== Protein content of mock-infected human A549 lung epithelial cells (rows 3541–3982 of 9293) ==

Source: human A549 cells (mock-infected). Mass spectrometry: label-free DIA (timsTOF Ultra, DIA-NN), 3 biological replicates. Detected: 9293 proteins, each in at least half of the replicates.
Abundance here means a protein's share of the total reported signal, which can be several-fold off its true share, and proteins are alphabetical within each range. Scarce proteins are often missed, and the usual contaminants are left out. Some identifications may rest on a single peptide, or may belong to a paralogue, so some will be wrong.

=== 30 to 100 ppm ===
- AARS2 Alanine--tRNA ligase, mitochondrial [Q5JTZ9]
- ABCB7 Iron-sulfur clusters transporter ABCB7, mitochondrial [O75027]
- ABRAXAS1 BRCA1-A complex subunit Abraxas 1 [Q6UWZ7]
- ACMSD 2-amino-3-carboxymuconate-6-semialdehyde decarboxylase [Q8TDX5]
- ADRM1 Proteasomal ubiquitin receptor ADRM1 [Q16186]
- AGL Glycogen debranching enzyme [P35573]
- AGTPBP1 Cytosolic carboxypeptidase 1 [Q9UPW5]
- AHCTF1 Protein ELYS [Q8WYP5]
- AHCYL2 Adenosylhomocysteinase 3 [Q96HN2]
- AHR Aryl hydrocarbon receptor [P35869]
- AKAP8 A-kinase anchor protein 8 [O43823]
- AKAP9 A-kinase anchor protein 9 [Q99996]
- ALKBH5 RNA demethylase ALKBH5 [Q6P6C2]
- AMMECR1 Nuclear protein AMMECR1 [Q9Y4X0]
- ANAPC4 Anaphase-promoting complex subunit 4 [Q9UJX5]
- ANAPC5 Anaphase-promoting complex subunit 5 [Q9UJX4]
- ANK3 Ankyrin-3 [Q12955]
- ANKLE2 Ankyrin repeat and LEM domain-containing protein 2 [Q86XL3]
- ANKS1A Ankyrin repeat and SAM domain-containing protein 1A [Q92625]
- APOBEC3C DNA dC->dU-editing enzyme APOBEC-3C [Q9NRW3]
- APTX Aprataxin [Q7Z2E3]
- ARAP1 Arf-GAP with Rho-GAP domain, ANK repeat and PH domain-containing protein 1 [Q96P48]
- ARHGAP12 Rho GTPase-activating protein 12 [Q8IWW6]
- ARHGAP5 Rho GTPase-activating protein 5 [Q13017]
- ARHGEF10 Rho guanine nucleotide exchange factor 10 [O15013]
- ARK2N Protein ARK2N [Q96B23]
- ASL Argininosuccinate lyase [P04424]
- ASPSCR1 Tether containing UBX domain for GLUT4 [Q9BZE9]
- ASTE1 Single-strand DNA endonuclease ASTE1 [Q2TB18]
- ATG4B Cysteine protease ATG4B [Q9Y4P1]
- ATG9A Autophagy-related protein 9A [Q7Z3C6]
- ATP5MF ATP synthase F(0) complex subunit f, mitochondrial [P56134]
- ATXN1L Ataxin-1-like [P0C7T5]
- BAZ1A Bromodomain adjacent to zinc finger domain protein 1A [Q9NRL2]
- BCAP29 B-cell receptor-associated protein 29 [Q9UHQ4]
- BCAT1 Branched-chain-amino-acid aminotransferase, cytosolic [P54687]
- BIRC6 Dual E2 ubiquitin-conjugating enzyme/E3 ubiquitin-protein ligase BIRC6 [Q9NR09]
- BLOC1S4 Biogenesis of lysosome-related organelles complex 1 subunit 4 [Q9NUP1]
- BMI1 Polycomb complex protein BMI-1 [P35226]
- BNIP1 Vesicle transport protein SEC20 [Q12981]
- BOD1L1 Biorientation of chromosomes in cell division protein 1-like 1 [Q8NFC6]
- BOLA3 BolA-like protein 3 [Q53S33]
- BORCS8 BLOC-1-related complex subunit 8 [Q96FH0]
- BRCC3 Lys-63-specific deubiquitinase BRCC36 [P46736]
- BRD1 Bromodomain-containing protein 1 [O95696]
- BTAF1 TATA-binding protein-associated factor 172 [O14981]
- C1D Nuclear nucleic acid-binding protein C1D [Q13901]
- C5orf24 UPF0461 protein C5orf24 [Q7Z6I8]
- CA2 Carbonic anhydrase 2 [P00918]
- CALCOCO2 Calcium-binding and coiled-coil domain-containing protein 2 [Q13137]
- CAMK1D Calcium/calmodulin-dependent protein kinase type 1D [Q8IU85]
- CAPN7 Calpain-7 [Q9Y6W3]
- CCND3 G1/S-specific cyclin-D3 [P30281]
- CCNT1 Cyclin-T1 [O60563]
- CD70 CD70 antigen [P32970]
- CDK6 Cyclin-dependent kinase 6 [Q00534]
- CHD3 Chromodomain-helicase-DNA-binding protein 3 [Q12873]
- CHID1 Chitinase domain-containing protein 1 [Q9BWS9]
- CHRAC1 Chromatin accessibility complex protein 1 [Q9NRG0]
- CLASP2 CLIP-associating protein 2 [O75122]
- CLP1 Polyribonucleotide 5'-hydroxyl-kinase Clp1 [Q92989]
- CNTNAP3 Contactin-associated protein-like 3 [Q9BZ76]
- COA7 Cytochrome c oxidase assembly factor 7 [Q96BR5]
- COG7 Conserved oligomeric Golgi complex subunit 7 [P83436]
- COL18A1 Collagen alpha-1(XVIII) chain [P39060]
- COMMD1 COMM domain-containing protein 1 [Q8N668]
- COMMD6 COMM domain-containing protein 6 [Q7Z4G1]
- COMMD8 COMM domain-containing protein 8 [Q9NX08]
- COMMD9 COMM domain-containing protein 9 [Q9P000]
- COPS7B COP9 signalosome complex subunit 7b [Q9H9Q2]
- COX15 Heme A synthase COX15 [Q7KZN9]
- COX19 Cytochrome c oxidase assembly protein COX19 [Q49B96]
- CREBBP CREB-binding protein [Q92793]
- CRIPT Cysteine-rich PDZ-binding protein [Q9P021]
- CRYBG3 Very large A-kinase anchor protein [Q68DQ2]
- CSGALNACT1 Chondroitin sulfate N-acetylgalactosaminyltransferase 1 [Q8TDX6]
- CSNK1D Casein kinase I isoform delta [P48730]
- CSNK1G1 Casein kinase I isoform gamma-1 [Q9HCP0]
- CUL5 Cullin-5 [Q93034]
- CUSTOS Protein CUSTOS [Q96C57]
- CYBC1 Cytochrome b-245 chaperone 1 [Q9BQA9]
- DCUN1D5 DCN1-like protein 5 [Q9BTE7]
- DDX20 Probable ATP-dependent RNA helicase DDX20 [Q9UHI6]
- DDX51 ATP-dependent RNA helicase DDX51 [Q8N8A6]
- DERA Deoxyribose-phosphate aldolase [Q9Y315]
- DHRS1 Dehydrogenase/reductase SDR family member 1 [Q96LJ7]
- DHX33 ATP-dependent RNA helicase DHX33 [Q9H6R0]
- DICER1 Endoribonuclease Dicer [Q9UPY3]
- DIXDC1 Dixin [Q155Q3]
- DNAJC10 DnaJ homolog subfamily C member 10 [Q8IXB1]
- DNAJC19 Mitochondrial import inner membrane translocase subunit TIM14 [Q96DA6]
- DOCK7 Dedicator of cytokinesis protein 7 [Q96N67]
- DPH5 Diphthine methyl ester synthase [Q9H2P9]
- DPY19L1 Protein C-mannosyl-transferase DPY19L1 [Q2PZI1]
- DVL2 Segment polarity protein dishevelled homolog DVL-2 [O14641]
- ECD Protein ecdysoneless homolog [O95905]
- EED Polycomb protein EED [O75530]
- EIF2AK4 eIF-2-alpha kinase GCN2 [Q9P2K8]
- EIF2B3 Translation initiation factor eIF2B subunit gamma [Q9NR50]
- ELP3 Elongator complex protein 3 [Q9H9T3]
- EML5 Echinoderm microtubule-associated protein-like 5 [Q05BV3]
- ERCC1 DNA excision repair protein ERCC-1 [P07992]
- EVI5 Ecotropic viral integration site 5 protein homolog [O60447]
- EXOC1 Exocyst complex component 1 [Q9NV70]
- EXOC3 Exocyst complex component 3 [O60645]
- EXOC6B Exocyst complex component 6B [Q9Y2D4]
- EXOSC5 Exosome complex component RRP46 [Q9NQT4]
- FADD FAS-associated death domain protein [Q13158]
- FAM120B Constitutive coactivator of peroxisome proliferator-activated receptor gamma [Q96EK7]
- FAM184A Protein FAM184A [Q8NB25]
- FAM91A1 Protein FAM91A1 [Q658Y4]
- FBXL17 F-box/LRR-repeat protein 17 [Q9UF56]
- FHIP2A FHF complex subunit HOOK interacting protein 2A [Q5W0V3]
- FMC1 Protein FMC1 homolog [Q96HJ9]
- FMNL2 Formin-like protein 2 [Q96PY5]
- FN3K Fructosamine-3-kinase [Q9H479]
- FOCAD Focadhesin [Q5VW36]
- FOXK1 Forkhead box protein K1 [P85037]
- FSTL1 Follistatin-related protein 1 [Q12841]
- GATD1 Glutamine amidotransferase-like class 1 domain-containing protein 1 [Q8NB37]
- GCC2 GRIP and coiled-coil domain-containing protein 2 [Q8IWJ2]
- GFPT2 Glutamine--fructose-6-phosphate aminotransferase [isomerizing] 2 [O94808]
- GGPS1 Geranylgeranyl pyrophosphate synthase [O95749]
- GINS3 DNA replication complex GINS protein PSF3 [Q9BRX5]
- GINS4 DNA replication complex GINS protein SLD5 [Q9BRT9]
- GNPAT Dihydroxyacetone phosphate acyltransferase [O15228]
- GOLGA1 Golgin subfamily A member 1 [Q92805]
- GOLGA5 Golgin subfamily A member 5 [Q8TBA6]
- GOLM1 Golgi membrane protein 1 [Q8NBJ4]
- GPHN Gephyrin [Q9NQX3]
- GPN1 GPN-loop GTPase 1 [Q9HCN4]
- GRAMD1A Protein Aster-A [Q96CP6]
- GRK6 G protein-coupled receptor kinase 6 [P43250]
- GSTM3 Glutathione S-transferase Mu 3 [P21266]
- HACL1 2-hydroxyacyl-CoA lyase 1 [Q9UJ83]
- HELLS Lymphoid-specific helicase [Q9NRZ9]
- HERC1 Probable E3 ubiquitin-protein ligase HERC1 [Q15751]
- HGH1 Protein HGH1 homolog [Q9BTY7]
- HIF1AN Hypoxia-inducible factor 1-alpha inhibitor [Q9NWT6]
- HIKESHI Protein Hikeshi [Q53FT3]
- HLA-B HLA class I histocompatibility antigen, B alpha chain [P01889]
- HLTF Helicase-like transcription factor [Q14527]
- HOMER3 Homer protein homolog 3 [Q9NSC5]
- HSBP1 Heat shock factor-binding protein 1 [O75506]
- HSPB8 Heat shock protein beta-8 [Q9UJY1]
- IER3IP1 Immediate early response 3-interacting protein 1 [Q9Y5U9]
- IFIT2 Interferon-induced protein with tetratricopeptide repeats 2 [P09913]
- IGF2BP2 Insulin-like growth factor 2 mRNA-binding protein 2 [Q9Y6M1]
- ILVBL 2-hydroxyacyl-CoA lyase 2 [A1L0T0]
- IMPDH1 Inosine-5'-monophosphate dehydrogenase 1 [P20839]
- INPP5K Inositol polyphosphate 5-phosphatase K [Q9BT40]
- INTS1 Integrator complex subunit 1 [Q8N201]
- IQCB1 IQ calmodulin-binding motif-containing protein 1 [Q15051]
- IQSEC1 IQ motif and SEC7 domain-containing protein 1 [Q6DN90]
- IRAK2 Interleukin-1 receptor-associated kinase-like 2 [O43187]
- ITPRIP Inositol 1,4,5-trisphosphate receptor-interacting protein [Q8IWB1]
- KDM5C Lysine-specific demethylase 5C [P41229]
- KIAA1671 Uncharacterized protein KIAA1671 [Q9BY89]
- KIF1C Kinesin-like protein KIF1C [O43896]
- KIF21A Kinesin-like protein KIF21A [Q7Z4S6]
- KNTC1 Kinetochore-associated protein 1 [P50748]
- L2HGDH L-2-hydroxyglutarate dehydrogenase, mitochondrial [Q9H9P8]
- LARP4B La-related protein 4B [Q92615]
- LARS2 Leucine--tRNA ligase, mitochondrial [Q15031]
- LCMT1 Leucine carboxyl methyltransferase 1 [Q9UIC8]
- LIG4 DNA ligase 4 [P49917]
- LLGL2 LLGL scribble cell polarity complex component 2 [Q6P1M3]
- LRCH1 Leucine-rich repeat and calponin homology domain-containing protein 1 [Q9Y2L9]
- LRRC40 Leucine-rich repeat-containing protein 40 [Q9H9A6]
- MAGI3 Membrane-associated guanylate kinase, WW and PDZ domain-containing protein 3 [Q5TCQ9]
- MAN2A1 Alpha-mannosidase 2 [Q16706]
- MAPK9 Mitogen-activated protein kinase 9 [P45984]
- MARK2 Serine/threonine-protein kinase MARK2 [Q7KZI7]
- MED12 Mediator of RNA polymerase II transcription subunit 12 [Q93074]
- MED29 Mediator of RNA polymerase II transcription subunit 29 [Q9NX70]
- MELTF Melanotransferrin [P08582]
- METTL3 N(6)-adenosine-methyltransferase catalytic subunit METTL3 [Q86U44]
- MFF Mitochondrial fission factor [Q9GZY8]
- MFN2 Mitofusin-2 [O95140]
- MGST2 Microsomal glutathione S-transferase 2 [Q99735]
- MIDEAS Mitotic deacetylase-associated SANT domain protein [Q6PJG2]
- MLPH Melanophilin [Q9BV36]
- MLST8 Target of rapamycin complex subunit LST8 [Q9BVC4]
- MNAT1 CDK-activating kinase assembly factor MAT1 [P51948]
- MOCS2 Molybdopterin synthase sulfur carrier subunit [O96033]
- MRPL10 Large ribosomal subunit protein uL10m [Q7Z7H8]
- MRPL14 Large ribosomal subunit protein uL14m [Q6P1L8]
- MRPL28 Large ribosomal subunit protein bL28m [Q13084]
- MRPS14 Small ribosomal subunit protein uS14m [O60783]
- MRPS33 Small ribosomal subunit protein mS33 [Q9Y291]
- MSH3 DNA mismatch repair protein Msh3 [P20585]
- MSMO1 Methylsterol monooxygenase 1 [Q15800]
- MT-ND2 NADH-ubiquinone oxidoreductase chain 2 [P03891]
- MTA1 Metastasis-associated protein MTA1 [Q13330]
- MTA3 Metastasis-associated protein MTA3 [Q9BTC8]
- MTCL1 Microtubule cross-linking factor 1 [Q9Y4B5]
- MTERF3 Transcription termination factor 3, mitochondrial [Q96E29]
- MTPAP Poly(A) RNA polymerase, mitochondrial [Q9NVV4]
- MYO10 Unconventional myosin-X [Q9HD67]
- MYO15B Unconventional myosin-XVB [Q96JP2]
- NCOR2 Nuclear receptor corepressor 2 [Q9Y618]
- NDUFS6 NADH dehydrogenase [ubiquinone] iron-sulfur protein 6, mitochondrial [O75380]
- NECAP1 Adaptin ear-binding coat-associated protein 1 [Q8NC96]
- NEDD4L E3 ubiquitin-protein ligase NEDD4-like [Q96PU5]
- NELFCD Negative elongation factor C/D [Q8IXH7]
- NELFE Negative elongation factor E [P18615]
- NFAT5 Nuclear factor of activated T-cells 5 [O94916]
- NIPBL Nipped-B-like protein [Q6KC79]
- NOA1 Nitric oxide-associated protein 1 [Q8NC60]
- NOP9 Nucleolar protein 9 [Q86U38]
- NOSIP Nitric oxide synthase-interacting protein [Q9Y314]
- NSMCE2 E3 SUMO-protein ligase NSE2 [Q96MF7]
- NUB1 NEDD8 ultimate buster 1 [Q9Y5A7]
- NUP43 Nucleoporin Nup43 [Q8NFH3]
- ODR4 Protein odr-4 homolog [Q5SWX8]
- ORC4 Origin recognition complex subunit 4 [O43929]
- OSTC Oligosaccharyltransferase complex subunit OSTC [Q9NRP0]
- OTUD7B OTU domain-containing protein 7B [Q6GQQ9]
- PADI3 Protein-arginine deiminase type-3 [Q9ULW8]
- PALM2AKAP2 PALM2-AKAP2 fusion protein [Q9Y2D5]
- PAN2 PAN2-PAN3 deadenylation complex catalytic subunit PAN2 [Q504Q3]
- PBLD Phenazine biosynthesis-like domain-containing protein [P30039]
- PCGF3 Polycomb group RING finger protein 3 [Q3KNV8]
- PDCD4 Programmed cell death protein 4 [Q53EL6]
- PDLIM2 PDZ and LIM domain protein 2 [Q96JY6]
- PDPR Pyruvate dehydrogenase phosphatase regulatory subunit, mitochondrial [Q8NCN5]
- PHYH Phytanoyl-CoA dioxygenase, peroxisomal [O14832]
- PIAS1 E3 SUMO-protein ligase PIAS1 [O75925]
- PIGBOS1 Protein PIGBOS1 [A0A0B4J2F0]
- PIGK GPI-anchor transamidase [Q92643]
- PIGO GPI ethanolamine phosphate transferase 3, catalytic subunit [Q8TEQ8]
- PIN1 Peptidyl-prolyl cis-trans isomerase NIMA-interacting 1 [Q13526]
- PKN1 Serine/threonine-protein kinase N1 [Q16512]
- PKN2 Serine/threonine-protein kinase N2 [Q16513]
- PLCD3 1-phosphatidylinositol 4,5-bisphosphate phosphodiesterase delta-3 [Q8N3E9]
- PLCG1 1-phosphatidylinositol 4,5-bisphosphate phosphodiesterase gamma-1 [P19174]
- PM20D2 Xaa-Arg dipeptidase [Q8IYS1]
- PML Protein PML [P29590]
- PNKP Bifunctional polynucleotide phosphatase/kinase [Q96T60]
- PNPLA2 Patatin-like phospholipase domain-containing protein 2 [Q96AD5]
- POLA1 DNA polymerase alpha catalytic subunit [P09884]
- POLA2 DNA polymerase alpha subunit B [Q14181]
- POLDIP3 Polymerase delta-interacting protein 3 [Q9BY77]
- POLR1D DNA-directed RNA polymerases I and III subunit RPAC2 [P0DPB6]
- POLR2F DNA-directed RNA polymerases I, II, and III subunit RPABC2 [P61218]
- POLR2G DNA-directed RNA polymerase II subunit RPB7 [P62487]
- POTEJ POTE ankyrin domain family member J [P0CG39]
- PPFIBP2 Liprin-beta-2 [Q8ND30]
- PPHLN1 Periphilin-1 [Q8NEY8]
- PPL Periplakin [O60437]
- PPM1H Protein phosphatase 1H [Q9ULR3]
- PPP1R10 Serine/threonine-protein phosphatase 1 regulatory subunit 10 [Q96QC0]
- PPP1R9A Neurabin-1 [Q9ULJ8]
- PPP2R5B Serine/threonine-protein phosphatase 2A 56 kDa regulatory subunit beta isoform [Q15173]
- PPP4R1 Serine/threonine-protein phosphatase 4 regulatory subunit 1 [Q8TF05]
- PPP4R3B Serine/threonine-protein phosphatase 4 regulatory subunit 3B [Q5MIZ7]
- PPWD1 Peptidylprolyl isomerase domain and WD repeat-containing protein 1 [Q96BP3]
- PRIM2 DNA primase large subunit [P49643]
- PRPF39 Pre-mRNA-processing factor 39 [Q86UA1]
- PTBP3 Polypyrimidine tract-binding protein 3 [O95758]
- PTPRJ Receptor-type tyrosine-protein phosphatase eta [Q12913]
- PYCR3 Pyrroline-5-carboxylate reductase 3 [Q53H96]
- RABGGTB Geranylgeranyl transferase type-2 subunit beta [P53611]
- RABL6 Rab-like protein 6 [Q3YEC7]
- RAMAC RNA guanine-N7 methyltransferase activating subunit [Q9BTL3]
- RASA1 Ras GTPase-activating protein 1 [P20936]
- RBBP5 Retinoblastoma-binding protein 5 [Q15291]
- RBKS Ribokinase [Q9H477]
- RBM19 Probable RNA-binding protein 19 [Q9Y4C8]
- RBM7 RNA-binding protein 7 [Q9Y580]
- REPIN1 DNA-binding protein REPIN1 [Q9BWE0]
- REXO4 RNA exonuclease 4 [Q9GZR2]
- RHBDD2 Rhomboid domain-containing protein 2 [Q6NTF9]
- RLIG1 RNA ligase 1 [Q8N999]
- RMDN3 Regulator of microtubule dynamics protein 3 [Q96TC7]
- RNF114 E3 ubiquitin-protein ligase RNF114 [Q9Y508]
- RNF2 E3 ubiquitin-protein ligase RING2 [Q99496]
- RPP30 Ribonuclease P protein subunit p30 [P78346]
- RPS6KA5 Ribosomal protein S6 kinase alpha-5 [O75582]
- RPUSD2 Pseudouridylate synthase RPUSD2 [Q8IZ73]
- RRAGC Ras-related GTP-binding protein C [Q9HB90]
- RRM2 Ribonucleoside-diphosphate reductase subunit M2 [P31350]
- RSL24D1 Probable ribosome biogenesis protein RLP24 [Q9UHA3]
- RTN4IP1 NAD(P)H oxidoreductase RTN4IP1, mitochondrial [Q8WWV3]
- RWDD4 RWD domain-containing protein 4 [Q6NW29]
- SAMD9 Sterile alpha motif domain-containing protein 9 [Q5K651]
- SEC14L1 SEC14-like protein 1 [Q92503]
- SEC24A Protein transport protein Sec24A [O95486]
- SELENON Selenoprotein N [Q9NZV5]
- SELENOT Thioredoxin reductase-like selenoprotein T [P62341]
- SENP3 Sentrin-specific protease 3 [Q9H4L4]
- SERINC1 Serine incorporator 1 [Q9NRX5]
- SETD7 Histone-lysine N-methyltransferase SETD7 [Q8WTS6]
- SIRT3 NAD-dependent protein deacetylase sirtuin-3, mitochondrial [Q9NTG7]
- SIRT5 NAD-dependent protein deacylase sirtuin-5, mitochondrial [Q9NXA8]
- SLC2A3 Solute carrier family 2, facilitated glucose transporter member 3 [P11169]
- SLC6A6 Sodium- and chloride-dependent taurine transporter [P31641]
- SMG6 Telomerase-binding protein EST1A [Q86US8]
- SMG9 Nonsense-mediated mRNA decay factor SMG9 [Q9H0W8]
- SMIM12 Small integral membrane protein 12 [Q96EX1]
- SMYD5 Protein-lysine N-trimethyltransferase SMYD5 [Q6GMV2]
- SNCA Alpha-synuclein [P37840]
- SNUPN Snurportin-1 [O95149]
- SNX4 Sorting nexin-4 [O95219]
- SNX9 Sorting nexin-9 [Q9Y5X1]
- SPIN1 Spindlin-1 [Q9Y657]
- SRA1 Steroid receptor RNA activator 1 [Q9HD15]
- STAG1 Cohesin subunit SA-1 [Q8WVM7]
- STARD3NL STARD3 N-terminal-like protein [O95772]
- STAT6 Signal transducer and activator of transcription 6 [P42226]
- SURF6 Surfeit locus protein 6 [O75683]
- SYNE1 Nesprin-1 [Q8NF91]
- TACC3 Transforming acidic coiled-coil-containing protein 3 [Q9Y6A5]
- TAGLN Transgelin [Q01995]
- TAMM41 Phosphatidate cytidylyltransferase, mitochondrial [Q96BW9]
- TAX1BP1 Tax1-binding protein 1 [Q86VP1]
- TBC1D13 TBC1 domain family member 13 [Q9NVG8]
- TBC1D2B TBC1 domain family member 2B [Q9UPU7]
- TCEAL4 Transcription elongation factor A protein-like 4 [Q96EI5]
- TCF25 Ribosome quality control complex subunit TCF25 [Q9BQ70]
- TDRD7 Tudor domain-containing protein 7 [Q8NHU6]
- TFAP2A Transcription factor AP-2-alpha [P05549]
- TGOLN2 Trans-Golgi network integral membrane protein 2 [O43493]
- THNSL1 Threonine synthase-like 1 [Q8IYQ7]
- TIMM21 Mitochondrial import inner membrane translocase subunit Tim21 [Q9BVV7]
- TIMMDC1 Complex I assembly factor TIMMDC1, mitochondrial [Q9NPL8]
- TLN2 Talin-2 [Q9Y4G6]
- TMA16 Translation machinery-associated protein 16 [Q96EY4]
- TMEM179B Transmembrane protein 179B [Q7Z7N9]
- TMEM192 Transmembrane protein 192 [Q8IY95]
- TMEM209 Transmembrane protein 209 [Q96SK2]
- TMUB1 Transmembrane and ubiquitin-like domain-containing protein 1 [Q9BVT8]
- TNRC18 Trinucleotide repeat-containing gene 18 protein [O15417]
- TOP1MT DNA topoisomerase I, mitochondrial [Q969P6]
- TPPP Tubulin polymerization-promoting protein [O94811]
- TPX2 Targeting protein for Xklp2 [Q9ULW0]
- TRAF2 TNF receptor-associated factor 2 [Q12933]
- TRAPPC4 Trafficking protein particle complex subunit 4 [Q9Y296]
- TRIM24 Transcription intermediary factor 1-alpha [O15164]
- TRIM33 E3 ubiquitin-protein ligase TRIM33 [Q9UPN9]
- TRIM56 E3 ubiquitin-protein ligase TRIM56 [Q9BRZ2]
- TRIO Triple functional domain protein [O75962]
- TRIOBP TRIO and F-actin-binding protein [Q9H2D6]
- TSPAN15 Tetraspanin-15 [O95858]
- TTYH3 Protein tweety homolog 3 [Q9C0H2]
- TXNDC9 Thioredoxin domain-containing protein 9 [O14530]
- UBE2C Ubiquitin-conjugating enzyme E2 C [O00762]
- UBE2D3 Ubiquitin-conjugating enzyme E2 D3 [P61077]
- UBIAD1 UbiA prenyltransferase domain-containing protein 1 [Q9Y5Z9]
- UBR1 E3 ubiquitin-protein ligase UBR1 [Q8IWV7]
- UBR5 E3 ubiquitin-protein ligase UBR5 [O95071]
- VIL1 Villin-1 [P09327]
- VKORC1L1 Vitamin K epoxide reductase complex subunit 1-like protein 1 [Q8N0U8]
- VPS35L VPS35 endosomal protein-sorting factor-like [Q7Z3J2]
- VPS36 Vacuolar protein-sorting-associated protein 36 [Q86VN1]
- VPS45 Vacuolar protein sorting-associated protein 45 [Q9NRW7]
- VPS50 Syndetin [Q96JG6]
- VPS52 Vacuolar protein sorting-associated protein 52 homolog [Q8N1B4]
- VPS53 Vacuolar protein sorting-associated protein 53 homolog [Q5VIR6]
- WDR11 WD repeat-containing protein 11 [Q9BZH6]
- WDR46 WD repeat-containing protein 46 [O15213]
- WDR48 WD repeat-containing protein 48 [Q8TAF3]
- WDR53 WD repeat-containing protein 53 [Q7Z5U6]
- WDR73 Integrator complex assembly factor WDR73 [Q6P4I2]
- YAP1 Transcriptional coactivator YAP1 [P46937]
- YBEY Endoribonuclease YbeY [P58557]
- YIPF5 Protein YIPF5 [Q969M3]
- ZBTB8OS Protein archease [Q8IWT0]
- ZC3H11A Zinc finger CCCH domain-containing protein 11A [O75152]
- ZC3H18 Zinc finger CCCH domain-containing protein 18 [Q86VM9]
- ZCCHC8 Zinc finger CCHC domain-containing protein 8 [Q6NZY4]
- ZFAND6 AN1-type zinc finger protein 6 [Q6FIF0]
- ZFYVE16 Zinc finger FYVE domain-containing protein 16 [Q7Z3T8]
- ZGPAT Zinc finger CCCH-type with G patch domain-containing protein [Q8N5A5]
- ZNF823 Zinc finger protein 823 [P16415]
- ZNRD2 Protein ZNRD2 [O60232]

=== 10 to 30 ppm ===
- ADPRH ADP-ribosylhydrolase ARH1 [P54922]
- ANK1 Ankyrin-1 [P16157]
- ARID2 AT-rich interactive domain-containing protein 2 [Q68CP9]
- ASF1A Histone chaperone ASF1A [Q9Y294]
- ATG5 Autophagy protein 5 [Q9H1Y0]
- BCL9L B-cell CLL/lymphoma 9-like protein [Q86UU0]
- CARMIL1 F-actin-uncapping protein LRRC16A [Q5VZK9]
- CCDC91 Coiled-coil domain-containing protein 91 [Q7Z6B0]
- CD55 Complement decay-accelerating factor [P08174]
- CDC34 Ubiquitin-conjugating enzyme E2 R1 [P49427]
- CNOT10 CCR4-NOT transcription complex subunit 10 [Q9H9A5]
- CRYAA Alpha-crystallin A chain [P02489]
- CTDP1 RNA polymerase II subunit A C-terminal domain phosphatase [Q9Y5B0]
- DDA1 DET1- and DDB1-associated protein 1 [Q9BW61]
- DHODH Dihydroorotate dehydrogenase (quinone), mitochondrial [Q02127]
- DST Dystonin [Q03001]
- EIF2D Eukaryotic translation initiation factor 2D [P41214]
- GSPT2 Eukaryotic peptide chain release factor GTP-binding subunit ERF3B [Q8IYD1]
- GYS1 Glycogen [starch] synthase, muscle [P13807]
- HSF1 Heat shock factor protein 1 [Q00613]
- IMPACT Protein IMPACT [Q9P2X3]
- IRF2BP1 Interferon regulatory factor 2-binding protein 1 [Q8IU81]
- ITPRID2 Protein ITPRID2 [P28290]
- ITSN2 Intersectin-2 [Q9NZM3]
- JUND Transcription factor JunD [P17535]
- KNOP1 Lysine-rich nucleolar protein 1 [Q1ED39]
- LAMA5 Laminin subunit alpha-5 [O15230]
- LRCH3 DISP complex protein LRCH3 [Q96II8]
- MAP4K2 Mitogen-activated protein kinase kinase kinase kinase 2 [Q12851]
- MAPKAPK2 MAP kinase-activated protein kinase 2 [P49137]
- MFSD10 Major facilitator superfamily domain-containing protein 10 [Q14728]
- MLKL Mixed lineage kinase domain-like protein [Q8NB16]
- MPDZ Multiple PDZ domain protein [O75970]
- MRPL57 Large ribosomal subunit protein mL63 [Q9BQC6]
- MRPS12 Small ribosomal subunit protein uS12m [O15235]
- NBAS NBAS subunit of NRZ tethering complex [A2RRP1]
- NCALD Neurocalcin-delta [P61601]
- NDC1 Nucleoporin NDC1 [Q9BTX1]
- NME7 Nucleoside diphosphate kinase homolog 7 [Q9Y5B8]
- NOL8 Nucleolar protein 8 [Q76FK4]
- NOSTRIN Nostrin [Q8IVI9]
- OXSM 3-oxoacyl-[acyl-carrier-protein] synthase, mitochondrial [Q9NWU1]
- PHF12 PHD finger protein 12 [Q96QT6]
- PINX1 PIN2/TERF1-interacting telomerase inhibitor 1 [Q96BK5]
- POLR1B DNA-directed RNA polymerase I subunit RPA2 [Q9H9Y6]
- PPP2R1B Serine/threonine-protein phosphatase 2A 65 kDa regulatory subunit A beta isoform [P30154]
- PRORP Mitochondrial ribonuclease P catalytic subunit [O15091]
- RAP1GAP Rap1 GTPase-activating protein 1 [P47736]
- RIOK1 Serine/threonine-protein kinase RIO1 [Q9BRS2]
- SELENOS Selenoprotein S [Q9BQE4]
- SIAE Sialate O-acetylesterase [Q9HAT2]
- SLC33A1 Acetyl-coenzyme A transporter 1 [O00400]
- SLC41A3 Solute carrier family 41 member 3 [Q96GZ6]
- SNX30 Sorting nexin-30 [Q5VWJ9]
- TBC1D17 TBC1 domain family member 17 [Q9HA65]
- TCEAL3 Transcription elongation factor A protein-like 3 [Q969E4]
- TK1 Thymidine kinase, cytosolic [P04183]
- TTC9C Tetratricopeptide repeat protein 9C [Q8N5M4]
- UBE2G2 Ubiquitin-conjugating enzyme E2 G2 [P60604]
- UQCC3 Ubiquinol-cytochrome-c reductase complex assembly factor 3 [Q6UW78]
- UROD Uroporphyrinogen decarboxylase [P06132]
- VPS18 Vacuolar protein sorting-associated protein 18 homolog [Q9P253]
- WBP4 WW domain-binding protein 4 [O75554]
- WDR75 WD repeat-containing protein 75 [Q8IWA0]
- WRN Bifunctional 3'-5' exonuclease/ATP-dependent helicase WRN [Q14191]
- ZW10 Centromere/kinetochore protein zw10 homolog [O43264]